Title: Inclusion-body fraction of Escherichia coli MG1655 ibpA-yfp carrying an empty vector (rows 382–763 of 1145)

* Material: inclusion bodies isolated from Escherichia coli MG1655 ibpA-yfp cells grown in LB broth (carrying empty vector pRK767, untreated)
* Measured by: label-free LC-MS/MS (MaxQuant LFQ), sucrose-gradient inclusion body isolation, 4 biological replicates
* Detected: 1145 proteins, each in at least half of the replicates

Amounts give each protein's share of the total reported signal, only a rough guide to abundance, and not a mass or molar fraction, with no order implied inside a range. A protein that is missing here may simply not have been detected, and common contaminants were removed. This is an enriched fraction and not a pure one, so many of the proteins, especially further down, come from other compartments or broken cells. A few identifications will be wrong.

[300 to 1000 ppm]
dolP: usual location: cell outer membrane; ubiE: usual location: cytoplasm.

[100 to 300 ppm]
acnA; acs; acuI: usual location: cytoplasm; add; aer: usual location: cell inner membrane; alaA: usual location: cytoplasm; allR; arcA: usual location: cytoplasm; arcB: usual location: cell inner membrane; argS: usual location: cytoplasm; artI: usual location: periplasm; artP: usual location: cell inner membrane; asd; asnA: usual location: cytoplasm; bamB: usual location: cell outer membrane; bfr; cadA: usual location: cytoplasm; ccp: usual location: cell inner membrane; cheW: usual location: cytoplasm; clpP: usual location: cytoplasm; coaBC; corA: usual location: cell inner membrane; cpdB: usual location: periplasm; cpxR: usual location: cytoplasm; cra; cydC: usual location: cell inner membrane; cydD: usual location: cell inner membrane; cysB: usual location: cytoplasm; cysS: usual location: cytoplasm; dadX.
dapA: usual location: cytoplasm; dcrB: usual location: cell membrane; dcuB: usual location: cell inner membrane; ddlA: usual location: cytoplasm; der; dld: usual location: cell inner membrane; dnaA: usual location: cytoplasm and nucleoid; dnaN: usual location: cytoplasm; dtpB: usual location: cell inner membrane; dxs; eda: usual location: cytoplasm; efp: usual location: cytoplasm; elaB: usual location: cell inner membrane; emrA: usual location: cell inner membrane; engB; fabD; fabF; fabH: usual location: cytoplasm; fadL: usual location: cell outer membrane; fdoH: usual location: cell membrane; ffh: usual location: cytoplasm; fklB: usual location: cytoplasm and periplasm; fkpA: usual location: periplasm; fldA; flgE: usual location: bacterial flagellum basal body; flgH: usual location: cell outer membrane and bacterial flagellum basal body; flgI: usual location: periplasm and bacterial flagellum basal body; fliG: usual location: cell inner membrane and bacterial flagellum basal body; fliL: usual location: cell inner membrane; folE.
frr: usual location: cytoplasm; frsA; fruB: usual location: cytoplasm; ftsA: usual location: cell inner membrane; ftsY: usual location: cell inner membrane and cytoplasm; fumB; gabD; gabT; gadC: usual location: cell inner membrane; galF; galK: usual location: cytoplasm; galM: usual location: cytoplasm; galU; gatA: usual location: cytoplasm; gcvH; glf; glgC; glgP; glk: usual location: cytoplasm; glmM; glmU: usual location: cytoplasm; glnH: usual location: periplasm; glnQ: usual location: cell inner membrane; glpA: usual location: cell inner membrane; glpB: usual location: cell inner membrane; glpC: usual location: cell inner membrane; glpF: usual location: cell inner membrane; glpQ: usual location: periplasm; gntR; gpmI.
gpr; grpE: usual location: cytoplasm; gshA; hchA: usual location: cytoplasm; helD; hemB; hflX: usual location: cytoplasm; hfq: usual location: cytoplasm; hrpA; hscA; hsdM; hslV: usual location: cytoplasm; hypB; iadA: usual location: cytoplasm; ihfA: usual location: cytoplasm and nucleoid; kgtP: usual location: cell inner membrane; lapA: usual location: cell inner membrane; ldhA; lipA: usual location: cytoplasm; lnt: usual location: cell inner membrane; lolB: usual location: cell outer membrane; lpoA: usual location: cell outer membrane; lptB: usual location: cytoplasm and cell inner membrane; lptE: usual location: cell outer membrane; maeA; malF: usual location: cell inner membrane; malM: usual location: periplasm; malQ: usual location: cytoplasm; malT; metH.
metK: usual location: cytoplasm; miaB: usual location: cytoplasm; mlaC: usual location: periplasm; moaB; modC: usual location: cell inner membrane; motA: usual location: cell inner membrane; mrcB: usual location: cell inner membrane; mrp; msbA: usual location: cell inner membrane; mscK: usual location: cell inner membrane; mscM: usual location: cell inner membrane; mscS: usual location: cell inner membrane; mug: usual location: cytoplasm; murA: usual location: cytoplasm; murG: usual location: cell inner membrane; nagC; nagD; nanA: usual location: cytoplasm; napA: usual location: periplasm; narK: usual location: cell inner membrane; ndh: usual location: cell inner membrane; ndk: usual location: cytoplasm; nfsB; nirB; nrdB; nrfA: usual location: periplasm; nuoN: usual location: cell inner membrane; nupC: usual location: cell inner membrane; nusG; oppB: usual location: cell inner membrane.
panC: usual location: cytoplasm; pdxB: usual location: cytoplasm; pepE: usual location: cytoplasm; pepP: usual location: cytoplasm; pepQ; pgl; pmbA: usual location: cytoplasm; potA: usual location: cell inner membrane; ppiB: usual location: cytoplasm; prfB: usual location: cytoplasm; prfC: usual location: cytoplasm; proA: usual location: cytoplasm; proV: usual location: cell inner membrane; pssA: usual location: cytoplasm and cell inner membrane; ptsH: usual location: cytoplasm; purB; putP: usual location: cell inner membrane; qmcA: usual location: cell inner membrane; rfbA; rfbB; rhlB: usual location: cytoplasm; ridA: usual location: cytoplasm; rnb: usual location: cytoplasm; rnc: usual location: cytoplasm; rob; rpiA; rplT; rpmA; rpmD; rpmE.
rpsP; rpsS; rraA: usual location: cytoplasm; rseP: usual location: cell inner membrane; rsmH: usual location: cytoplasm; sdaB; sdhC: usual location: cell inner membrane; secB: usual location: cytoplasm; secG: usual location: cell inner membrane; serC: usual location: cytoplasm; slp: usual location: cell outer membrane; sodA; sohB: usual location: cell inner membrane; srmB: usual location: cytoplasm; stpA: usual location: cytoplasm and nucleoid; suhB: usual location: cytoplasm; surA: usual location: periplasm; tamA: usual location: cell outer membrane; tamB: usual location: cell inner membrane; tap: usual location: cell inner membrane; tdcC: usual location: cell inner membrane; tdh: usual location: cytoplasm; tktB; tolQ: usual location: cell inner membrane; trmJ: usual location: cytoplasm; trpS: usual location: cytoplasm; trxA; trxB: usual location: cytoplasm; ucpA; uspE: usual location: cytoplasm.
uxuA; wbbI: usual location: cytoplasm; wbbK: usual location: cell inner membrane; wecA: usual location: cell inner membrane; xthA; yaaA: usual location: cytoplasm; yaeH; yajG: usual location: cell membrane; ybaL: usual location: cell inner membrane; ybaY: usual location: cell membrane; ybeD; ybgI; ybhC: usual location: cell outer membrane; ybhG: usual location: periplasm; ycbZ; ycfP; yciO; yciT; ycjF: usual location: cell inner membrane; ydbK; ydfG; ydgH; ydjA; ydjY; yeaD; yeaY: usual location: cell membrane; yfbU; yfeX: usual location: cytoplasm; yffS; ygfZ: usual location: cytoplasm.
yggE; ygiF; yhbS; yheO; yhgF; yhhM; ynfE: usual location: cell membrane; ynfG; yniA; ynjE: usual location: periplasm; yqhD; yrfF: usual location: cell inner membrane.

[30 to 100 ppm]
actP: usual location: cell inner membrane; aphA: usual location: periplasm; apt: usual location: cytoplasm; argG: usual location: cytoplasm; aroB: usual location: cytoplasm; bcp; cdd; cheB: usual location: cytoplasm; codA; cpoB: usual location: periplasm; cpxA: usual location: cell inner membrane; crl: usual location: cytoplasm; cysE: usual location: cytoplasm; degQ: usual location: periplasm; deoC: usual location: cytoplasm; dkgA: usual location: cytoplasm; eptC: usual location: cell inner membrane; fadI: usual location: cytoplasm; flgG: usual location: bacterial flagellum basal body; fliI: usual location: cytoplasm; fliP: usual location: cell inner membrane and bacterial flagellum basal body; frdC: usual location: cell inner membrane; frmA: usual location: cytoplasm; ftsE: usual location: cell inner membrane; ftsN: usual location: cell inner membrane; fucO; fur: usual location: cytoplasm; gadB/gadA: usual location: cytoplasm and membrane.
galE; garR; gcd: usual location: cell inner membrane; glpX: usual location: cytoplasm; gmhA: usual location: cytoplasm; gnsB; gpsA: usual location: cytoplasm; grxD: usual location: cytoplasm; guaC; hdhA; hpt: usual location: cytoplasm; htpX: usual location: cell inner membrane; ibpB: usual location: cytoplasm; infA: usual location: cytoplasm; kdgK; lolD: usual location: cell inner membrane; lpoB: usual location: cell outer membrane; lpxT: usual location: cell inner membrane; luxS; map; metL; metN: usual location: cell inner membrane; mipA: usual location: cell outer membrane; mlaF: usual location: cell inner membrane; mltA: usual location: cell outer membrane; mnmA: usual location: cytoplasm; mpl: usual location: secreted; nadE.
nanT: usual location: cell inner membrane; nfuA; nhaB: usual location: cell inner membrane; nlpE: usual location: cell outer membrane; nuoH: usual location: cell inner membrane; nuoM: usual location: cell inner membrane; osmY: usual location: periplasm; oxyR; panB: usual location: cytoplasm; pflA: usual location: cytoplasm; phoP: usual location: cytoplasm; poxB: usual location: cell inner membrane; pqiB: usual location: cell inner membrane; prc: usual location: cell inner membrane; preA; preT; prmB; proB: usual location: cytoplasm; proP: usual location: cell inner membrane; psd: usual location: cell membrane; pstB: usual location: cell inner membrane; ptsP: usual location: cytoplasm; purL: usual location: cytoplasm; purR; radA; rbsK: usual location: cytoplasm; rcsB; ribC.
rimO: usual location: cytoplasm; rlmE: usual location: cytoplasm; rlmI: usual location: cytoplasm; rlmL: usual location: cytoplasm; rlpA: usual location: cell membrane; rluB; rsmA: usual location: cytoplasm; selA: usual location: cytoplasm; selB: usual location: cytoplasm; serA; sseA: usual location: cytoplasm; sspA; talA: usual location: cytoplasm; tcyJ: usual location: periplasm; tcyP: usual location: cell inner membrane; tdcB; thiI: usual location: cytoplasm; thrA; thrC; tyrR: usual location: cytoplasm; wbbJ; yafC; yagU: usual location: cell inner membrane; ybdG: usual location: cell inner membrane; ybiB; ybiS: usual location: periplasm; ybiT; ycaO.
ycbJ; yccF: usual location: cell inner membrane; ychN; ydcL: usual location: cell membrane; ydfZ; yeiP; yejF; yejK: usual location: cytoplasm and nucleoid; yfcE; yfcZ; yhbY: usual location: cytoplasm; yhiI; yjiA; yjiM; ynaI: usual location: cell inner membrane; zipA: usual location: cell inner membrane.